rsmG (Ribosomal RNA small subunit methyltransferase G), Staphylococcus aureus [Q2FUQ4]

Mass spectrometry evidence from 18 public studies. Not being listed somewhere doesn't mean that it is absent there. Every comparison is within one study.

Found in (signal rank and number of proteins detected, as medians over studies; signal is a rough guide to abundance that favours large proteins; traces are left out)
* cultured cells	rank 750 of 1400 (15 studies, middle half 530 to 830)

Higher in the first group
* pooled human serum (2 h) vs RPMI 1640 medium (2 h) — Staphylococcus aureus strain BPH2819 cultured cells — 2.4-fold (n=6)
* monensin-resistant mutant 3 vs susceptible parent strain — Staphylococcus aureus USA300 JE2 strains grown in Mueller-Hinton broth — 1.5-fold (n=2)
* monensin-resistant mutant 4 vs susceptible parent strain — Staphylococcus aureus USA300 JE2 strains grown in Mueller-Hinton broth — 1.4-fold (n=2)
* 6 µM L15 (5 h) vs DMSO — Staphylococcus aureus USA300 Lac (JE2) cells — 1.8-fold (n=4)
* growth in milk vs growth on bovine serum — Staphylococcus aureus JE2 (MRSA) cultures grown on agar — 1.8-fold (n=5)

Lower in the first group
* cefazolin (16 µg/mL) vs untreated — Staphylococcus aureus USA300 JE2 cultures in BHI broth — 2.1-fold (n=3)